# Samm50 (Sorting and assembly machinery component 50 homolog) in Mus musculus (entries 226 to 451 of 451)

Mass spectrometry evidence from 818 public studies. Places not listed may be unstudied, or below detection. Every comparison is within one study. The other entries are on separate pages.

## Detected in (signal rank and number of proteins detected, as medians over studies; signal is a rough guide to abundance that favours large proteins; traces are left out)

calvarial osteoblasts [rank 1500 of 4800 (1 study)]
T cells [rank 1700 of 6100 (3 studies, 860 to 1800)]
reticulocytes [rank 950 of 2000 (1 study)]
BMA3.1A7 cells [rank 1600 of 5500 (1 study)]
anterior presomitic mesoderm [rank 1900 of 7500 (1 study)]
pancreatic cancer cells [rank 1800 of 7100 (1 study)]
Paneth cells [rank 1500 of 4600 (1 study)]
Paneth cells (Mus musculus with Salmonella enterica) [rank 1500 of 4600 (1 study)]
ear dermis [rank 1000 of 2000 (1 study)]
embryonic stem cells [rank 1600 of 5000 (23 studies, middle half 1100 to 2000)]
naive CD4+ T cells [rank 1400 of 3800 (3 studies, 1200 to 1900)]
trachea [rank 830 of 1300 (1 study)]
neural stem cells [rank 1400 of 3600 (4 studies, 640 to 2000)]
blood progenitor cells [rank 2100 of 8300 (1 study)]
mini-oocytes [rank 1800 of 6000 (1 study)]
mIMCD-3 cells [rank 1700 of 5100 (2 studies, 860 to 2500)]
bone marrow pro/pre-B cells [rank 1500 of 4200 (1 study)]
bone marrow-derived macrophages [rank 1500 of 4300 (12 studies, middle half 1300 to 1700)]
bone marrow-derived dendritic cells (Mus musculus with Murine coronavirus) [rank 1200 of 2600 (1 study)]
type II pneumocytes [rank 960 of 1600 (1 study)]
Pfa1 embryonic fibroblasts [rank 1100 of 1900 (1 study)]
peritoneal mast cells [rank 1700 of 4700 (1 study)]
activated splenocytes [rank 1700 of 5000 (1 study)]
paw skin [rank 2000 of 6900 (2 studies, 1700 to 2300)]
pulmonary artery smooth muscle cells [rank 1100 of 2200 (1 study)]
large intestine [rank 2100 of 7300 (1 study)]
kidney medullary cells [rank 1600 of 4200 (1 study)]
1-cell embryo [rank 1100 of 2000 (2 studies, 700 to 1500)]
posterior presomitic mesoderm [rank 2200 of 7400 (1 study)]
peritoneal exudate cells [rank 1700 of 4700 (1 study)]
marginal zone B cells [rank 1800 of 4900 (1 study)]
splenic marginal zone B cells [rank 1800 of 4900 (1 study)]
small cell lung cancer cells [rank 1900 of 5700 (1 study)]
3T3-L1 adipocytes [rank 1400 of 3000 (1 study)]
E0771 cells [rank 2000 of 6000 (1 study)]
CT26 cells [rank 1200 of 2100 (1 study)]
liver endothelial cells [rank 1600 of 4100 (1 study)]
peritoneal macrophages [rank 2100 of 6800 (1 study)]
bone marrow-derived dendritic cells [rank 1400 of 2900 (2 studies, 1300 to 1500)]
Hepa 1-6 cells [rank 2100 of 6100 (2 studies, 1300 to 2800)]
dentate gyrus [rank 1600 of 3800 (2 studies)]
full-grown oocytes [rank 1500 of 3200 (2 studies)]
colon enterocytes [rank 1000 of 1500 (1 study)]
suprachiasmatic nucleus [rank 1000 of 1500 (1 study)]
Hoxb8-derived macrophages [rank 1900 of 5100 (2 studies, 1600 to 2300)]
macrophages [rank 2000 of 5500 (2 studies, 980 to 3000)]
midbrain [rank 1900 of 5100 (1 study)]
tenocytes [rank 2200 of 6200 (1 study)]
TtT/GF cells [rank 1200 of 2000 (1 study)]
GT1-7 cells [rank 1700 of 3700 (1 study)]
cerebral microvessels [rank 1300 of 2300 (1 study)]
cecal submucosal edema [rank 1200 of 2100 (1 study)]
bone marrow neutrophils [rank 1800 of 4100 (2 studies, 1600 to 1900)]
Th2 cells [rank 2400 of 7200 (2 studies, 2300 to 2500)]
alveolar macrophages [rank 1800 of 4000 (1 study)]
lung neutrophils [rank 1800 of 4000 (2 studies, 850 to 2700)]
Hoxb8-FL cells [rank 1400 of 2600 (1 study)]
activated T cells [rank 1400 of 2300 (1 study)]
tail tendon [rank 1400 of 2300 (1 study)]
pre-B cells [rank 1600 of 3100 (1 study)]
Hoxb8 progenitor cells [rank 2000 of 4800 (1 study)]
monocytic MDSCs [rank 1200 of 1900 (1 study)]
preCFU-E bone marrow progenitors [rank 1900 of 4400 (1 study)]
NCU10K cells [rank 1700 of 3600 (1 study)]
forearm bone [rank 2300 of 6400 (1 study)]
liver sinusoidal endothelial cells [rank 2300 of 6500 (1 study)]
pelvis [rank 2300 of 6100 (1 study)]
neuroblastoma tumor [rank 2700 of 8200 (2 studies, 1700 to 3700)]
blood myeloid cells [rank 2300 of 6000 (1 study)]
cortical GFP-negative cells [rank 2100 of 4700 (1 study)]
Hoxb8-derived neutrophils [rank 1900 of 3900 (1 study)]
iKras PDAC cells [rank 2200 of 5100 (1 study)]
bone marrow-derived macrophages (Mus musculus with Mycobacterium avium) [rank 1400 of 2100 (1 study)]
CGR8 cells [rank 2400 of 6000 (1 study)]
bone marrow monocytes [rank 2100 of 4100 (1 study)]
back skin [rank 2000 of 3600 (1 study)]
calvaria [rank 2300 of 4600 (1 study)]
preMegE bone marrow progenitors [rank 2200 of 4200 (1 study)]
femur [rank 2700 of 6200 (1 study)]
prostate [rank 2000 of 3100 (2 studies, 1900 to 2000)]
lung adenocarcinoma cells [rank 2700 of 5500 (1 study)]
pluripotent stem cells [rank 3100 of 7000 (1 study)]
mast cells [rank 3100 of 6600 (1 study)]
synovial fluid cells [rank 2100 of 3100 (1 study)]
forepaw [rank 2300 of 3500 (1 study)]
fetal liver HSPCs [rank 2500 of 3800 (1 study)]
spleen T cells [rank 2300 of 3300 (1 study)]

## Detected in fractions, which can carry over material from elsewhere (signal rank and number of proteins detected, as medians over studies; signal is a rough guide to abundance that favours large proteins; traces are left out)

brown adipocytes, mitochondria [rank 57 of 3200 (1 study)]
hippocampus, autophagic vesicles [rank 81 of 1800 (1 study)]
kidney, extracted fraction [rank 95 of 2300 (1 study)]
spleen, integral membranes [rank 100 of 2200 (1 study)]
heart, integral membranes [rank 85 of 1100 (1 study)]
testis, extracellular vesicles [rank 59 of 500 (1 study)]
heart, membranes [rank 170 of 3800 (2 studies, 150 to 190)]
kidney, integral membranes [rank 120 of 1700 (1 study)]
heart, decellularized extracellular matrix [rank 160 of 2600 (1 study)]
retina, membranes [rank 180 of 2600 (2 studies, 130 to 230)]
skeletal muscle, integral membranes [rank 120 of 1100 (1 study)]
skeletal muscle, insoluble fraction [rank 160 of 1800 (1 study)]
gastrocnemius muscle, soluble fraction [rank 250 of 4300 (1 study)]
brown adipose tissue, mitochondria [rank 130 of 1100 (7 studies, 86 to 160)]
kidney tubular epithelial cells, mitochondria [rank 160 of 1400 (1 study)]
retina photoreceptor segments, photoreceptor segments [rank 240 of 3000 (1 study)]
urinary bladder, integral membranes [rank 200 of 1800 (1 study)]
heart, mitochondria [rank 160 of 990 (14 studies, middle half 150 to 190)]
brain, mitochondria [rank 250 of 2400 (3 studies, 240 to 370)]
kidney, mitochondria [rank 210 of 1600 (1 study)]
hippocampus, P2 membrane fraction [rank 290 of 2900 (1 study)]
lung, integral membranes [rank 250 of 2200 (1 study)]
forebrain, integral membranes [rank 250 of 1900 (1 study)]
striatum, synaptic mitochondria [rank 180 of 1000 (1 study)]
skeletal muscle, mitochondria [rank 140 of 580 (3 studies, 60 to 140)]
brain microvessels, microvascular fragments [rank 550 of 9100 (1 study)]
striatum synaptosomes, synaptosomes [rank 310 of 2500 (1 study)]
brain, membranes [rank 390 of 3900 (3 studies, 250 to 450)]
spinal cord, insoluble fraction [rank 390 of 3800 (1 study)]
intestine, integral membranes [rank 280 of 1900 (1 study)]
neocortex, polysomes [rank 300 of 2000 (1 study)]
cerebral cortex, synaptosomes [rank 560 of 6400 (2 studies, 370 to 750)]
brain and spinal cord, myelin [rank 470 of 4400 (1 study)]
hippocampus, synaptosomes [rank 510 of 4800 (5 studies, 290 to 650)]
C2C12 cells, nucleus [rank 580 of 5800 (1 study)]
striatum, synaptic membranes [rank 400 of 2700 (2 studies, 280 to 520)]
mesothelial cells, membranes [rank 600 of 6000 (1 study)]
cerebral cortex, synaptic membranes [rank 260 of 1100 (1 study)]
heart left ventricle, soluble fraction [rank 500 of 3800 (1 study)]
hippocampus, FACS-sorted mossy fiber synaptosomes [rank 400 of 2400 (1 study)]
brain, myelin [rank 330 of 1600 (1 study)]
synaptosomes [rank 410 of 2300 (2 studies, 400 to 420)]
liver, mitochondria [rank 380 of 2000 (4 studies, 330 to 640)]
brain, synaptoneurosomes [rank 560 of 4300 (1 study)]
liver, nuclear extract [rank 700 of 6500 (1 study)]
intestinal organoids, mitochondria [rank 450 of 2700 (1 study)]
striatum, synaptosomes [rank 780 of 7800 (1 study)]
kidney, nuclear extract [rank 760 of 7200 (1 study)]
prefrontal cortex, synaptic membranes [rank 500 of 3100 (1 study)]
skeletal muscle, myofibrillar fraction [rank 300 of 1100 (1 study)]
cerebral cortex, synaptoneurosomes [rank 680 of 5500 (2 studies, 390 to 970)]
skeletal muscle, soluble fraction [rank 520 of 3100 (1 study)]
brain, synaptic vesicles [rank 540 of 3100 (1 study)]
cerebral cortex, synaptic fraction [rank 400 of 1700 (1 study)]
lung, nuclear extract [rank 1000 of 7400 (1 study)]
frontal cortex, synaptosomes [rank 650 of 2800 (1 study)]
neocortex, 80S ribosomes [rank 590 of 2200 (1 study)]
pancreas, soluble fraction [rank 800 of 4000 (1 study)]
inferior colliculus, synaptosome-enriched P2 fraction [rank 890 of 4700 (1 study)]
liver, membranes [rank 790 of 3500 (1 study)]
embryonic stem cells, mitotic chromosomes [rank 760 of 3100 (1 study)]
embryonic stem cells, nucleus [rank 1100 of 6700 (1 study)]
liver, cytoplasm [rank 1100 of 6600 (1 study)]
cerebellum, synaptic membranes [rank 800 of 3000 (1 study)]
GT1-7 cells, light organelle pellet [rank 870 of 3500 (1 study)]
bone marrow, membranes [rank 1400 of 8500 (1 study)]
T-cell blasts, exosomes [rank 830 of 3100 (1 study)]
retina outer nuclear layer, outer nuclear layer [rank 840 of 3200 (1 study)]
hippocampus, synaptic membranes [rank 810 of 2900 (1 study)]
cortical neuron soma, soma [rank 1200 of 5800 (1 study)]
stem cells, chromatin [rank 1200 of 4600 (1 study)]
small intestinal epithelial cells, membranes [rank 1600 of 6400 (1 study)]

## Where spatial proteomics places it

mitochondrion [cortical neurons, primary neurons, liver, E14TG2a cells, RAW264.7 cells]

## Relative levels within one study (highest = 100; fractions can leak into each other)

heart mitochondria 100, brown adipose tissue mitochondria 97, kidney mitochondria 43, liver mitochondria 26
right ventricle 100, left atrium 74, right atrium 65, left ventricle 39
kidney 100, brain 67, liver 46
kidney 100, lung 15, thymus 8, spleen 6
BV-2 cells 100, cultured microglia 78, microglia 49
heart 100, skeletal muscle 46, brain 42, stomach 34, down to large intestine 13
dorsal root ganglion 100, dorsal spinal cord 96, sciatic nerve 53, paw skin 32
fractions of 4T1 cells: motile vesicles 100, blebbisomes 74, 2800 g pellet 44, large extracellular vesicles 10, down to small extracellular vesicles 1

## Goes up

cytoplasmic fraction of bone marrow cells from INR leukemic mice co-cultured with bone marrow endothelial cells | Compound 27 Elovl1 inhibitor (5 days) vs vehicle | 1.7-fold (n=3)
brain of C57BL/6J mice | 4 weeks vs 1 week of age | 2.3-fold (n=9)
mouse embryonic fibroblasts and early iPSC colonies during reprogramming with Yamanaka factors | CYLD-deficient vs wild-type, day 3 of reprogramming | 1.6-fold (n=3)
mouse embryonic fibroblasts and early iPSC colonies during reprogramming with Yamanaka factors | CYLD-deficient vs wild-type, day 4 of reprogramming | 1.6-fold (n=3)
immortalized mouse embryonic fibroblasts | Lonp1 siRNA knockdown (48 h) vs non-targeting siRNA | quantified only in LONP1 KD (n=3)
immortalized mouse embryonic fibroblasts | Clpp knockout plus Lonp1 knockdown vs control | quantified only in CLPP KO + LONP1 KD (n=3)
kidney of C57BL/6J mice | 4 weeks vs 1 week of age | 2.5-fold (n=10)
liver of male C57BL/6 mice | NPLC0393 vs no NPLC0393, both with CCl4 | 1.3-fold (n=3)
ultrapure mitochondria isolated from liver of adult male C57BL/6N mice on a chow diet | IMT vs vehicle, both on a chow diet | 1.6-fold (n=3)
liver of mice | liver-specific Lonp1 knockout vs wild type | 1.7-fold (n=3)
primary hepatocytes isolated from liver of adult male C57BL/6NTac mice and 2D-cultured vs liver of adult male C57BL/6NTac mice | 24 h 2D culture of primary hepatocytes vs whole liver | 2.9-fold (n=8)
sorted male germ cells from mouse testis | zygotene vs leptotene spermatocytes | 1.6-fold (n=3)
subcutaneous white adipose tissue of male C57BL/6J mice | cold (5 °C) vs thermoneutral (30 °C), 3 weeks | 2.7-fold (n=5)
white adipose tissue of mice | 5% protein vs 20% protein diet, both high-carbohydrate, wild type | 2-fold (n=4)

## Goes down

3T3-L1 adipocytes differentiated in culture | Lactobacillus reuteri lysate vs untreated, day 8 of differentiation | 1.5-fold (n=4)
subcellular fractions of mouse Ba/F3 cells expressing FLT3-ITD in the juxtamembrane domain | midostaurin (100 nM, 24 h) vs untreated | 2.7-fold (n=3)
brain of mice | aged vs postnatal day 25 | 4-fold (n=3)
EpCAM+ colonic epithelial cells sorted from distal colon of C57BL/6 mice | wild-type C. rodentium-attached cells (6 dpi) vs uninfected | 1.7-fold (n=3)
EpCAM+ colonic epithelial cells sorted from distal colon of C57BL/6 mice | CRM12 C. rodentium-attached cells (6 dpi) vs uninfected | 1.6-fold (n=3)
in vitro activated cytotoxic T lymphocytes from mouse, maintained in IL-2 | Usp30 knockout vs wild type, IL-2 maintained | 2.7-fold (n=4)
in vitro activated cytotoxic T lymphocytes from mouse, maintained in IL-2 | Usp30 knockout vs wild type, both restimulated with anti-CD3 for 4.5 h | 2.6-fold (n=4)
in vitro activated cytotoxic T lymphocytes from mouse, maintained in IL-2 | Usp30 knockout vs wild type, both restimulated with anti-CD3 for 4.5 h plus cycloheximide | 3.1-fold (n=4)
ribosome-associated proteins enriched by RAPIDASH from mouse E14 embryonic stem cells vs ribosome-containing sucrose cushion pellet from mouse E14 embryonic stem cells | RAPIDASH eluate vs sucrose cushion pellet | 1.9-fold (n=3)
heart tissue of mice | heterozygous Chchd10 mutant knock-in vs wild type | 2.2-fold (n=4)
NP-40 soluble fraction of left ventricles of 14-17 week old mice | Rbm20 P635L knock-in vs wild type | 1.6-fold (n=6)
NP-40 soluble fraction of left ventricles of 14-17 week old mice | Rbm20 R636Q knock-in vs wild type | 1.5-fold (n=6)
intestinal epithelial cells isolated from the colon of mice | wild-type Citrobacter rodentium infection vs uninfected | 1.3-fold (n=2)
kidney of adult mice | unilateral ureteral obstruction vs sham operation | 3.2-fold (n=5)
right ventricle of mice | Pkp2 conditional knockout vs control | 2-fold (n=5)
sorted male germ cells from mouse testis | round spermatids vs late diplotene spermatocytes | 1.6-fold (n=3)
superior mesenteric artery of 14-week-old mice | smooth muscle-specific LRP1 knockout vs wild type | 2.4-fold (n=4)
visceral white adipose tissue of adult male C57BL/6 mice | high-fat diet in low responders vs control diet | 1.7-fold (n=6)

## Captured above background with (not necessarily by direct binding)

anti-FLAG pull-downs from Eif4a2-knockout mouse embryonic stem cells | FLAG-Eif4a2 isoform 1 pull-down vs empty FLAG vector | 4.1-fold (n=3)
anti-FLAG pull-downs from Eif4a2-knockout mouse embryonic stem cells | FLAG-Eif4a2 PTC pull-down vs empty FLAG vector | 3.9-fold (n=3)
EU-RNA click-chemistry pull-downs from mouse embryonic stem cells | EU-labelled vs no-EU control, 0 h of NANOG degradation | quantified only in EU 0 h (n=3)
EU-RNA click-chemistry pull-downs from mouse embryonic stem cells | EU-labelled vs no-EU control, 2 h of NANOG degradation | quantified only in EU 2 h (n=3)
hearts of adult mice | anti-Yap IP vs IgG control IP | 9.1-fold (n=8)
TRAP eluates from hearts of RiboTag mice | HA ribosome pull-down vs control without HA, sham surgery | 2.2-fold (n=4)
anti-FLAG pull-downs from testis of adult mice | FLAG knock-in pull-down vs control pull-down | 22-fold (n=2)

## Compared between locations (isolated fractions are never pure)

extracellular vesicles from mouse 4T1 breast cancer cells | MoVes vs small EVs | 200-fold higher (n=3)
extracellular vesicles from mouse 4T1 breast cancer cells | MoVes vs large EVs | 8.6-fold higher (n=3)
Mus musculus | GFP-positive interneurons vs GFP-negative cells, both sham | 2.2-fold lower (n=6)
Mus musculus | kidney vs brain | 1.5-fold higher (n=2)
Mus musculus | kidney vs brain | 1.3-fold higher (n=2)
Mus musculus nuclear extract | kidney vs liver, ZT7 | 2-fold higher (n=3)
Mus musculus nuclear extract | kidney vs liver, ZT10 | 2-fold higher (n=3)
Mus musculus mitochondria | liver vs heart | 3.3-fold lower (n=5)
Mus musculus | liver vs brain | 1.5-fold lower (n=2)
Mus musculus | liver vs brain | 1.3-fold lower (n=2)
Mus musculus | lung vs kidney | 7.4-fold lower (n=3)
Mus musculus | podocytes vs endothelial cells | 1.5-fold higher (n=5)
Mus musculus | outer nuclear layer vs photoreceptor segments, in control mice | 5-fold lower (n=6)
heart tissue of mice | right atrium vs right ventricle | 1.6-fold lower (n=3)
Mus musculus | epithelial cell-enriched fraction vs whole jejunum tissue | 1.7-fold higher (n=9)
Mus musculus T-cell blasts | TIS vs parental cell lysate | 8.3-fold lower (n=3)
Mus musculus T-cell blasts | exosomes vs parental cell lysate | 2.7-fold higher (n=3)
Mus musculus T-cell blasts | TIS vs parental cell lysate | 4.5-fold lower (n=3)
Mus musculus T-cell blasts | exosomes vs parental cell lysate | 3.5-fold lower (n=3)